Whole-cell proteome of undifferentiated human TE03 (I3) embryonic stem cells grown in suspension (1 to 360 of 7216)

Undifferentiated human embryonic stem cells of the TE03 (I3) line were grown as suspension cultures and lysed whole. The lysates were digested with trypsin, fractionated at high pH and analysed by label-free mass spectrometry to catalogue the proteins present in pluripotent cells. The study's wider aim was to map RNA-binding proteins within the human pluripotency network.

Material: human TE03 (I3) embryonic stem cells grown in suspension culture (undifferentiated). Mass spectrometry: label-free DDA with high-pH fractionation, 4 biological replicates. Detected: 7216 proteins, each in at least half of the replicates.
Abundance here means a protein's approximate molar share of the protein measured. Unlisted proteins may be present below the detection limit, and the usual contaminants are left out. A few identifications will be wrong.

H4C1 [P62805]: 4%; ACTB [P60709]: 1.7%; H2AC14/H2AC12/H2AJ/… [Q99878]: 1.5%; H2BC17/H2BC21/H2BC3/… [P23527]: 1.2%; GAPDH [P04406]: 1.2%; GSTP1 [P09211]: 0.8%; H3C15/H3-4/H3C1/… [Q71DI3]: 0.77%; PPIA [P62937]: 0.75%; PRDX1 [Q06830]: 0.73%; TUBA1B [P68363]: 0.62%; H1-5 [P16401]: 0.61%; EEF1A1P5/EEF1A1 [Q5VTE0]: 0.6%; HSP90AB1 [P08238]: 0.6%; RPLP2 [P05387]: 0.58%; TUBB4B [P68371]: 0.56%; H1-2 [P16403]: 0.56%; PFN1 [P07737]: 0.55%; HSPA8 [P11142]: 0.53%; PTMA [P06454]: 0.51%; RPS27A [P62979]: 0.5%; TPI1 [P60174]: 0.41%; ENO1 [P06733]: 0.4%.
LDHB [P07195]: 0.39%; RPS25 [P62851]: 0.39%; PEBP1 [P30086]: 0.38%; RPL18 [Q07020]: 0.37%; HSPD1 [P10809]: 0.37%; PKM [P14618]: 0.36%; RAN [P62826]: 0.36%; TKT [P29401]: 0.35%; CFL1 [P23528]: 0.33%; YWHAE [P62258]: 0.33%; RPS5 [P46782]: 0.33%; UCHL1 [P09936]: 0.32%; YWHAZ [P63104]: 0.32%; RPS12 [P25398]: 0.31%; HSPE1 [P61604]: 0.29%; KRT8 [P05787]: 0.29%; ALDOA [P04075]: 0.29%; RPL7A [P62424]: 0.29%; TXN [P10599]: 0.28%; RPS3 [P23396]: 0.27%; RPL35 [P42766]: 0.27%; HNRNPA2B1 [P22626]: 0.26%.
TMSB4X [P62328]: 0.26%; ATP5F1B [P06576]: 0.26%; NPM1 [P06748]: 0.26%; PGK1 [P00558]: 0.25%; STMN1 [P16949]: 0.25%; RPS20 [P60866]: 0.25%; RPL23 [P62829]: 0.25%; RPL36 [Q9Y3U8]: 0.25%; HNRNPA1 [P09651]: 0.25%; RPS14 [P62263]: 0.24%; RPL27A [P46776]: 0.24%; RPS11 [P62280]: 0.24%; CALM2 [E7EMB3]: 0.24%; RPL7 [P18124]: 0.23%; EEF2 [P13639]: 0.22%; RPS9 [P46781]: 0.22%; RPL23A [P62750]: 0.22%; PGAM1 [P18669]: 0.22%; PHGDH [O43175]: 0.22%; RPL12 [P30050]: 0.22%; TMSB10 [P63313]: 0.22%; FABP5 [Q01469]: 0.21%.
HMGB1/HMGB1P1 [P09429]: 0.21%; SERPINB9 [P50453]: 0.21%; MDH2 [P40926]: 0.21%; HSPA5 [P11021]: 0.21%; SNRPD2 [P62316]: 0.2%; RPL27 [P61353]: 0.2%; RPSA [P08865]: 0.2%; RPL26 [P61254]: 0.2%; HMGB3 [O15347]: 0.2%; HNRNPC [P07910]: 0.2%; RPL10A [P62906]: 0.2%; RPL13 [P26373]: 0.2%; SLC25A5 [P05141]: 0.19%; MIF [P14174]: 0.19%; RPS3A [P61247]: 0.19%; RPS15A [P62244]: 0.19%; HNRNPD [Q14103]: 0.19%; PARK7 [Q99497]: 0.19%; PRDX6 [P30041]: 0.19%; PPIB [P23284]: 0.19%; RPL4 [P36578]: 0.19%; PCBP1 [Q15365]: 0.19%.
KRT18 [P05783]: 0.18%; ANP32A [P39687]: 0.18%; UGP2 [Q16851]: 0.18%; RPL35A [P18077]: 0.18%; ATP5F1A [P25705]: 0.18%; RPS18 [P62269]: 0.18%; RPLP0/RPLP0P6 [P05388]: 0.17%; RPL9 [P32969]: 0.17%; HSP90B1 [P14625]: 0.17%; SERPINH1 [P50454]: 0.17%; RPS19 [P39019]: 0.17%; RPS26/RPS26P11 [P62854]: 0.17%; ERH [P84090]: 0.17%; RPS4X [P62701]: 0.17%; PTGES3 [Q15185]: 0.17%; PRDX2 [P32119]: 0.17%; RPS13 [P62277]: 0.17%; AHCY [P23526]: 0.17%; HNRNPL [P14866]: 0.16%; RPL22 [P35268]: 0.16%; SUMO2/SUMO3 [P61956]: 0.16%; HNRNPH1 [P31943]: 0.16%.
RPL6 [Q02878]: 0.16%; ANXA5 [P08758]: 0.16%; RPS27L [Q71UM5]: 0.16%; TUBB [P07437]: 0.16%; RPL19 [P84098]: 0.16%; SRSF3 [P84103]: 0.16%; PARP1 [P09874]: 0.16%; LDHA [P00338]: 0.16%; RPL24 [P83731]: 0.16%; TAGLN2 [P37802]: 0.16%; LIN28A [Q9H9Z2]: 0.16%; LSM5 [Q9Y4Y9]: 0.16%; RPS17 [P08708]: 0.16%; HNRNPU [Q00839]: 0.16%; PDIA3 [P30101]: 0.15%; RPS6 [P62753]: 0.15%; RPS21 [P63220]: 0.15%; HSPA9 [P38646]: 0.15%; EIF4A1 [P60842]: 0.15%; EIF5A/EIF5AL1 [P63241]: 0.15%; HSP90AA1 [P07900]: 0.15%; RPL32 [P62910]: 0.15%.
RPS16 [P62249]: 0.14%; PHB1 [P35232]: 0.14%; PAICS [P22234]: 0.14%; RPL10 [F8W7C6]: 0.14%; PRDX5 [P30044]: 0.14%; ATP5MK [Q96IX5]: 0.14%; RPS8 [P62241]: 0.14%; RPL11 [P62913]: 0.14%; HMGA1 [P17096]: 0.14%; HNRNPK [P61978]: 0.14%; RPL31 [P62899]: 0.13%; CLDN6 [P56747]: 0.13%; UBE2N/UBE2NL [P61088]: 0.13%; CCT8 [P50990]: 0.13%; RPL13A [P40429]: 0.13%; CSTB [P04080]: 0.13%; ST13/ST13P4/ST13P5 [P50502]: 0.13%; CSE1L [P55060]: 0.13%; TALDO1 [P37837]: 0.13%; RPL30 [P62888]: 0.13%; RANBP1 [P43487]: 0.13%; NCL [P19338]: 0.13%.
PDIA6 [Q15084]: 0.13%; RPS28 [P62857]: 0.12%; XRCC6 [P12956]: 0.12%; SNRPG/SNRPGP15 [P62308]: 0.12%; TUBB2B [Q9BVA1]: 0.12%; VDAC2 [P45880]: 0.12%; SOD1 [P00441]: 0.12%; SLC25A3 [Q00325]: 0.12%; HINT1 [P49773]: 0.12%; PTBP1 [P26599]: 0.12%; TRIM28 [Q13263]: 0.12%; NAP1L1 [P55209]: 0.12%; CKB [P12277]: 0.12%; ILF3 [Q12906]: 0.12%; UBA1 [P22314]: 0.12%; LGALS1 [P09382]: 0.12%; RPS2 [P15880]: 0.12%; ILF2 [Q12905]: 0.12%; RPL8 [P62917]: 0.11%; MYL6 [P60660]: 0.11%; GDI2 [P50395]: 0.11%; CCT2 [P78371]: 0.11%.
SET [Q01105]: 0.11%; MDH1 [P40925]: 0.11%; ERP29 [P30040]: 0.11%; RAB7A [P51149]: 0.11%; RPL29 [P47914]: 0.11%; ATP5PO [P48047]: 0.11%; CCT7 [Q99832]: 0.11%; VDAC1 [P21796]: 0.11%; NONO [Q15233]: 0.11%; CCT3 [P49368]: 0.11%; HNRNPAB [Q99729]: 0.11%; MTPN [P58546]: 0.11%; CCT4 [P50991]: 0.11%; RPL14 [P50914]: 0.11%; FKBP1A [P62942]: 0.11%; RPS7 [P62081]: 0.1%; PDIA4 [P13667]: 0.1%; NME2 [P22392]: 0.1%; NUTF2 [P61970]: 0.1%; ADH5 [P11766]: 0.1%; VCP [P55072]: 0.1%; CLIC1 [O00299]: 0.1%.
PCBP2 [Q15366]: 0.1%; HMGB2 [P26583]: 0.1%; ATP5MG [O75964]: 0.1%; DDX17 [Q92841]: 0.1%; DDT/DDTL [P30046]: 0.098%; CCT6A [P40227]: 0.098%; DPYSL2 [Q16555]: 0.098%; SRP9 [P49458]: 0.097%; RACK1 [P63244]: 0.097%; COX4I1 [P13073]: 0.096%; ACTC1/ACTA1/ACTA2/… [P68032]: 0.096%; EEF1G [P26641]: 0.095%; PCNA [P12004]: 0.094%; RPL21 [P46778]: 0.094%; PSMB2 [P49721]: 0.094%; RPL3 [P39023]: 0.093%; MTHFD1 [P11586]: 0.093%; PSAT1 [Q9Y617]: 0.093%; SFPQ [P23246]: 0.093%; TIMM13 [Q9Y5L4]: 0.092%; RAC1 [P63000]: 0.092%; UBE2D3/UBE2D2 [P61077]: 0.092%.
PRKCSH [P14314]: 0.092%; RPL5 [P46777]: 0.091%; HNRNPA0 [Q13151]: 0.091%; RPL38 [P63173]: 0.091%; PGRMC1 [O00264]: 0.09%; RCC2 [Q9P258]: 0.09%; H3-7 [Q5TEC6]: 0.09%; DKFZp686J1372 [Q5HYB6]: 0.089%; TCP1 [P17987]: 0.089%; FUS [P35637]: 0.089%; EIF1 [P41567]: 0.089%; SERBP1 [Q8NC51]: 0.089%; PSMA6 [P60900]: 0.088%; NACA [Q13765]: 0.088%; MAPRE1 [Q15691]: 0.088%; XRCC5 [P13010]: 0.088%; CYCS [P99999]: 0.087%; MOB4 [Q9Y3A3]: 0.086%; HNRNPM [P52272]: 0.085%; CCT5 [P48643]: 0.085%; ATIC [P31939]: 0.085%; TBCA [O75347]: 0.085%.
EEF1B2 [P24534]: 0.085%; SNU13 [P55769]: 0.084%; DBI [P07108]: 0.084%; PA2G4 [Q9UQ80]: 0.084%; DAD1 [P61803]: 0.084%; KHDRBS1 [Q07666]: 0.084%; ARHGDIA [P52565]: 0.083%; SNRPD1 [P62314]: 0.083%; PRDX4 [Q13162]: 0.083%; COX5B [P10606]: 0.083%; STIP1 [P31948]: 0.082%; SARNP [P82979]: 0.082%; CLIC4 [Q9Y696]: 0.081%; PSMA4 [P25789]: 0.081%; PRMT1 [Q99873]: 0.081%; CTSD [P07339]: 0.081%; H2BC9/H2BC18/H2BC14/… [Q93079]: 0.08%; GLO1 [Q04760]: 0.08%; BANF1 [O75531]: 0.079%; RPL34 [P49207]: 0.078%; LMNB1 [P20700]: 0.078%; TPM3 [P06753]: 0.078%.
SFN [P31947]: 0.078%; CS [O75390]: 0.078%; RPL18A [Q02543]: 0.078%; ELOB [Q15370]: 0.078%; DPYSL3 [Q14195]: 0.078%; YWHAQ [P27348]: 0.078%; RPL17 [P18621]: 0.077%; CRABP1 [P29762]: 0.076%; SNRPE [P62304]: 0.076%; IGF2BP1 [Q9NZI8]: 0.075%; ACTG1 [P63261]: 0.075%; GPI [P06744]: 0.075%; H1-0 [P07305]: 0.075%; HSPB1 [P04792]: 0.075%; PGD [P52209]: 0.074%; MGST1 [P10620]: 0.074%; HMGN2 [P05204]: 0.074%; IMPDH2 [P12268]: 0.074%; P4HB [P07237]: 0.074%; DDX39B [Q13838]: 0.074%; SRSF2/SRSF8 [Q01130]: 0.074%; RAB1A [P62820]: 0.074%.
PSMA7 [O14818]: 0.074%; ATP5ME [P56385]: 0.073%; ALYREF [Q86V81]: 0.073%; PRDX3 [P30048]: 0.073%; ARF1 [P84077]: 0.073%; MYL12A/MYL12B [P19105]: 0.072%; FLNA [P21333]: 0.071%; SRSF1 [Q07955]: 0.071%; FKBP4 [Q02790]: 0.071%; MT-CO2 [P00403]: 0.071%; HSPA4 [P34932]: 0.071%; TUFM [P49411]: 0.071%; PFDN5 [Q99471]: 0.071%; SNRPD3 [P62318]: 0.071%; CAP1 [Q01518]: 0.071%; FSCN1 [Q16658]: 0.07%; KPNA2 [P52292]: 0.069%; ALDH7A1 [P49419]: 0.068%; SHMT2 [P34897]: 0.068%; LSM3 [P62310]: 0.068%; CNDP2 [Q96KP4]: 0.068%; VAT1 [Q99536]: 0.068%.
U2AF1 [Q01081]: 0.068%; CAPZB [B1AK87]: 0.067%; EZR [P15311]: 0.067%; G3BP1 [Q13283]: 0.066%; IGF2BP3 [O00425]: 0.066%; RPS29 [P62273]: 0.065%; PSAP [P07602]: 0.065%; SUB1 [P53999]: 0.065%; RPS15 [P62841]: 0.065%; RPS24 [P62847]: 0.065%; AKR1B1 [P15121]: 0.065%; PHB2 [Q99623]: 0.064%; PSMA5 [P28066]: 0.064%; SYNCRIP [O60506]: 0.062%; RUVBL1 [Q9Y265]: 0.062%; RPLP1 [P05386]: 0.062%, found in 3 of 4; ARF4 [P18085]: 0.061%; CANX [P27824]: 0.061%; HNRNPA3 [P51991]: 0.061%; KPNB1 [Q14974]: 0.061%; SSBP1 [Q04837]: 0.061%; ATP5F1D [P30049]: 0.061%.
EIF6 [P56537]: 0.061%; ACTN4 [O43707]: 0.061%; GOT2 [P00505]: 0.061%; ATP5PB [P24539]: 0.061%; TMX1 [Q9H3N1]: 0.061%; COX5A [P20674]: 0.06%; CALR [P27797]: 0.06%; CDC42 [P60953]: 0.06%; EEF1D [E9PRY8]: 0.06%; PSMD4 [P55036]: 0.06%; HNRNPF [P52597]: 0.06%; IDH1 [O75874]: 0.06%; ATP1A1 [P05023]: 0.06%; TMPO [P42166]: 0.06%; PRPS1 [P60891]: 0.059%; HSD17B4 [P51659]: 0.059%; MATR3 [P43243]: 0.059%; CLTC [Q00610]: 0.058%; DHX9 [Q08211]: 0.058%; NASP [P49321]: 0.058%; SEC61B [P60468]: 0.058%; RAB11B [Q15907]: 0.057%.
PSMB1 [P20618]: 0.057%; PABPC1 [P11940]: 0.057%; TCEA1 [P23193]: 0.057%; BSG [P35613]: 0.057%; PSMA3 [P25788]: 0.057%; EIF2S3/EIF2S3B [P41091]: 0.057%; PBDC1 [Q9BVG4]: 0.056%; ANXA2/ANXA2P2 [P07355]: 0.056%.

Core histones, actin, tubulins, chaperones and ribosomal proteins lead the list, as expected for rapidly dividing cells. The glycolytic enzymes GAPDH, TPI1, ENO1, ALDOA, PKM and PGK1 rank high, in line with the glycolytic metabolism typical of primed human pluripotent stem cells. UCHL1 and keratin 8 are also prominent; both are known to be expressed in human embryonic stem cells. Values are each protein's estimated molar share of the total detected protein, not absolute amounts.